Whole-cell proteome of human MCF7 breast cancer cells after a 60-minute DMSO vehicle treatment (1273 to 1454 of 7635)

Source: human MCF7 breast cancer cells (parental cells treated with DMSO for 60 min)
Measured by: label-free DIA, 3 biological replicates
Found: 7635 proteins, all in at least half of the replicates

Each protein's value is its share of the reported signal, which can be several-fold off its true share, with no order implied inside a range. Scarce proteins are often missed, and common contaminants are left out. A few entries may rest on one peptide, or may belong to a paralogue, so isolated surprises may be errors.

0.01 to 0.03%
symbol	accession	name
ACAD9	Q9H845	Complex I assembly factor ACAD9, mitochondrial
ACTR10	Q9NZ32	Actin-related protein 10
ADSS2	P30520	Adenylosuccinate synthetase isozyme 2
AFG3L2	Q9Y4W6	Mitochondrial inner membrane m-AAA protease component AFG3L2
ALG5	Q9Y673	Dolichyl-phosphate beta-glucosyltransferase
ARPC5	O15511	Actin-related protein 2/3 complex subunit 5
BDH1	Q02338	D-beta-hydroxybutyrate dehydrogenase, mitochondrial
BOLA2	Q9H3K6	BolA-like protein 2
BYSL	Q13895	Bystin
CD9	P21926	CD9 antigen
CISD2	Q8N5K1	CDGSH iron-sulfur domain-containing protein 2
CLEC16A	Q2KHT3	Protein CLEC16A
CLIC3	O95833	Chloride intracellular channel protein 3
COLGALT1	Q8NBJ5	Procollagen galactosyltransferase 1
COPS6	Q7L5N1	COP9 signalosome complex subunit 6
CRKL	P46109	Crk-like protein
CRYZ	Q08257	Quinone oxidoreductase
CTBP2	P56545	C-terminal-binding protein 2
CYRIB	Q9NUQ9	CYFIP-related Rac1 interactor B
DBNL	Q9UJU6	Drebrin-like protein
DNAJC9	Q8WXX5	DnaJ homolog subfamily C member 9
DYNC1LI2	O43237	Cytoplasmic dynein 1 light intermediate chain 2
EPHX1	P07099	Epoxide hydrolase 1
EPS8L2	Q9H6S3	Epidermal growth factor receptor kinase substrate 8-like protein 2
FKBP2	P26885	Peptidyl-prolyl cis-trans isomerase FKBP2
FLAD1	Q8NFF5	FAD synthase
GBA1	P04062	Lysosomal acid glucosylceramidase
GDI1	P31150	Rab GDP dissociation inhibitor alpha
GHITM	Q9H3K2	Growth hormone-inducible transmembrane protein
GIPC1	O14908	PDZ domain-containing protein GIPC1
HAT1	O14929	Histone acetyltransferase type B catalytic subunit
HEXA	P06865	Beta-hexosaminidase subunit alpha
LANCL1	O43813	Glutathione S-transferase LANCL1
LAS1L	Q9Y4W2	Ribosomal biogenesis protein LAS1L
LETM1	O95202	Mitochondrial proton/calcium exchanger protein
LSM8	O95777	U6 snRNA-associated Sm-like protein LSm8
ME2	P23368	NAD-dependent malic enzyme, mitochondrial
METAP2	P50579	Methionine aminopeptidase 2
MRPL1	Q9BYD6	Large ribosomal subunit protein uL1m
MRPL15	Q9P015	Large ribosomal subunit protein uL15m
MRPL22	Q9NWU5	Large ribosomal subunit protein uL22m
MRPL23	Q16540	Large ribosomal subunit protein uL23m
MRPL38	Q96DV4	Large ribosomal subunit protein mL38
MTDH	Q86UE4	Protein LYRIC
NAA10	P41227	N-alpha-acetyltransferase 10
NNT	Q13423	NAD(P) transhydrogenase, mitochondrial
NPLOC4	Q8TAT6	Nuclear protein localization protein 4 homolog
NUP107	P57740	Nuclear pore complex protein Nup107
NUP205	Q92621	Nuclear pore complex protein Nup205
OGA	O60502	Protein O-GlcNAcase
PAFAH1B1	P43034	Platelet-activating factor acetylhydrolase IB subunit beta
PDS5B	Q9NTI5	Sister chromatid cohesion protein PDS5 homolog B
PEPD	P12955	Xaa-Pro dipeptidase
PLEKHA6	Q9Y2H5	Pleckstrin homology domain-containing family A member 6
PLS3	P13797	Plastin-3
PMVK	Q15126	Phosphomevalonate kinase
PPCS	Q9HAB8	Phosphopantothenate--cysteine ligase
PPIC	P45877	Peptidyl-prolyl cis-trans isomerase C
PPP2R2A	P63151	Serine/threonine-protein phosphatase 2A 55 kDa regulatory subunit B alpha isoform
PRKAR1A	P10644	cAMP-dependent protein kinase type I-alpha regulatory subunit
PRMT6	Q96LA8	Protein arginine N-methyltransferase 6
PRPF3	O43395	U4/U6 small nuclear ribonucleoprotein Prp3
PTCD3	Q96EY7	Small ribosomal subunit protein mS39
PURA	Q00577	Transcriptional activator protein Pur-alpha
RMDN1	Q96DB5	Regulator of microtubule dynamics protein 1
RPP30	P78346	Ribonuclease P protein subunit p30
SAP18	O00422	Histone deacetylase complex subunit SAP18
SCFD1	Q8WVM8	Sec1 family domain-containing protein 1
SCO1	O75880	Protein SCO1 homolog, mitochondrial
SDHB	P21912	Succinate dehydrogenase [ubiquinone] iron-sulfur subunit, mitochondrial
SEC24A	O95486	Protein transport protein Sec24A
SEC61G	P60059	Protein transport protein Sec61 subunit gamma
SELENBP1	Q13228	Methanethiol oxidase
SF1	Q15637	Splicing factor 1
SFN	P31947	14-3-3 protein sigma
SH3BGRL3	Q9H299	SH3 domain-binding glutamic acid-rich-like protein 3
SMC4	Q9NTJ3	Structural maintenance of chromosomes protein 4
SMU1	Q2TAY7	WD40 repeat-containing protein SMU1
SNRPB2	P08579	U2 small nuclear ribonucleoprotein B''
SNU13	P55769	NHP2-like protein 1
SNX27	Q96L92	Sorting nexin-27
SNX6	Q9UNH7	Sorting nexin-6
SON	P18583	Protein SON
SPCS3	P61009	Signal peptidase complex subunit 3
SPTLC1	O15269	Serine palmitoyltransferase 1
TAX1BP3	O14907	Tax1-binding protein 3
TECR	Q9NZ01	Very-long-chain enoyl-CoA reductase
TES	Q9UGI8	Testin
TKFC	Q3LXA3	Triokinase/FMN cyclase
TM9SF4	Q92544	Transmembrane 9 superfamily member 4
TOMM20	Q15388	Mitochondrial import receptor subunit TOM20 homolog
TRNT1	Q96Q11	CCA tRNA nucleotidyltransferase 1, mitochondrial
TUBB3	Q13509	Tubulin beta-3 chain
TUBB6	Q9BUF5	Tubulin beta-6 chain
UBL3	O95164	Ubiquitin-like protein 3
UBXN1	Q04323	UBX domain-containing protein 1
XPO7	Q9UIA9	Exportin-7
ZNF638	Q14966	Zinc finger protein 638

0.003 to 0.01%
gene	accession	protein
AGK	Q53H12	Acylglycerol kinase, mitochondrial
AK3	Q9UIJ7	GTP:AMP phosphotransferase AK3, mitochondrial
ARHGAP12	Q8IWW6	Rho GTPase-activating protein 12
ATXN2L	Q8WWM7	Ataxin-2-like protein
BAIAP2	Q9UQB8	BAR/IMD domain-containing adapter protein 2
CDC123	O75794	Translation initiation factor eIF2 assembly protein
CHD4	Q14839	Chromodomain-helicase-DNA-binding protein 4
CLPB	Q9H078	Mitochondrial disaggregase
CLPTM1	O96005	Putative lipid scramblase CLPTM1
COPS2	P61201	COP9 signalosome complex subunit 2
CPOX	P36551	Oxygen-dependent coproporphyrinogen-III oxidase, mitochondrial
CSNK2B	P67870	Casein kinase II subunit beta
CUL2	Q13617	Cullin-2
DBT	P11182	Lipoamide acyltransferase component of branched-chain alpha-keto acid dehydrogenase complex, mitochondrial
DHX36	Q9H2U1	ATP-dependent DNA/RNA helicase DHX36
DIS3	Q9Y2L1	Exosome complex exonuclease RRP44
DKC1	O60832	H/ACA ribonucleoprotein complex subunit DKC1
DYNC1LI1	Q9Y6G9	Cytoplasmic dynein 1 light intermediate chain 1
ECPAS	Q5VYK3	Proteasome adapter and scaffold protein ECM29
EIF3J	O75822	Eukaryotic translation initiation factor 3 subunit J
EIF3M	Q7L2H7	Eukaryotic translation initiation factor 3 subunit M
EMC2	Q15006	ER membrane protein complex subunit 2
ENO3	P13929	Beta-enolase
GAPVD1	Q14C86	GTPase-activating protein and VPS9 domain-containing protein 1
GTF2F2	P13984	General transcription factor IIF subunit 2
HID1	Q8IV36	Protein HID1
KIF11	P52732	Kinesin-like protein KIF11
LBR	Q14739	Delta(14)-sterol reductase LBR
LSM2	Q9Y333	U6 snRNA-associated Sm-like protein LSm2
MANF	P55145	Mesencephalic astrocyte-derived neurotrophic factor
MOV10	Q9HCE1	Helicase MOV-10
MPG	P29372	DNA-3-methyladenine glycosylase
MRPL11	Q9Y3B7	Large ribosomal subunit protein uL11m
MRPL14	Q6P1L8	Large ribosomal subunit protein uL14m
MRPL17	Q9NRX2	Large ribosomal subunit protein bL17m
MRPL2	Q5T653	Large ribosomal subunit protein uL2m
MRPL21	Q7Z2W9	Large ribosomal subunit protein bL21m
MRPL37	Q9BZE1	Large ribosomal subunit protein mL37
MRPL45	Q9BRJ2	Large ribosomal subunit protein mL45
MRPS17	Q9Y2R5	Small ribosomal subunit protein uS17m
MRTO4	Q9UKD2	mRNA turnover protein 4 homolog
MYEF2	Q9P2K5	Myelin expression factor 2
NAA25	Q14CX7	N-alpha-acetyltransferase 25, NatB auxiliary subunit
NDUFV2	P19404	NADH dehydrogenase [ubiquinone] flavoprotein 2, mitochondrial
NME3	Q13232	Nucleoside diphosphate kinase 3
PDLIM7	Q9NR12	PDZ and LIM domain protein 7
PEX11B	O96011	Peroxisomal membrane protein 11B
PFKM	P08237	ATP-dependent 6-phosphofructokinase, muscle type
PGM3	O95394	Phosphoacetylglucosamine mutase
PLCG1	P19174	1-phosphatidylinositol 4,5-bisphosphate phosphodiesterase gamma-1
PLOD3	O60568	Multifunctional procollagen lysine hydroxylase and glycosyltransferase LH3
PLP2	Q04941	Proteolipid protein 2
POLR2E	P19388	DNA-directed RNA polymerases I, II, and III subunit RPABC1
PPIL1	Q9Y3C6	Peptidyl-prolyl cis-trans isomerase-like 1
PRPF4	O43172	U4/U6 small nuclear ribonucleoprotein Prp4
PRPS2	P11908	Ribose-phosphate pyrophosphokinase 2
PTPN11	Q06124	Tyrosine-protein phosphatase non-receptor type 11
PYCARD	Q9ULZ3	Apoptosis-associated speck-like protein containing a CARD
PYM1	Q9BRP8	Partner of Y14 and mago
RALY	Q9UKM9	RNA-binding protein Raly
RBBP5	Q15291	Retinoblastoma-binding protein 5
RELA	Q04206	Transcription factor p65
RPA2	P15927	Replication protein A 32 kDa subunit
RPS6KA3	P51812	Ribosomal protein S6 kinase alpha-3
RTF2	Q9BY42	Replication termination factor 2
SAP30BP	Q9UHR5	SAP30-binding protein
SCARB1	Q8WTV0	Scavenger receptor class B member 1
SCARB2	Q14108	Lysosome membrane protein 2
SEC13	P55735	Protein SEC13 homolog
SH3BGRL	O75368	Adapter SH3BGRL
SLC27A4	Q6P1M0	Long-chain fatty acid transport protein 4
SMC3	Q9UQE7	Structural maintenance of chromosomes protein 3
SMS	P52788	Spermine synthase
SNRPA	P09012	U1 small nuclear ribonucleoprotein A
SNRPF	P62306	Small nuclear ribonucleoprotein F
SPINT2	O43291	Kunitz-type protease inhibitor 2
SQSTM1	Q13501	Sequestosome-1
STAT3	P40763	Signal transducer and activator of transcription 3
THUMPD1	Q9NXG2	THUMP domain-containing protein 1
TM9SF1	O15321	Transmembrane 9 superfamily member 1
TMED7	Q9Y3B3	Transmembrane emp24 domain-containing protein 7
TMEM167A	Q8TBQ9	Protein kish-A
UBFD1	O14562	Ubiquitin domain-containing protein UBFD1
WBP2	Q969T9	WW domain-binding protein 2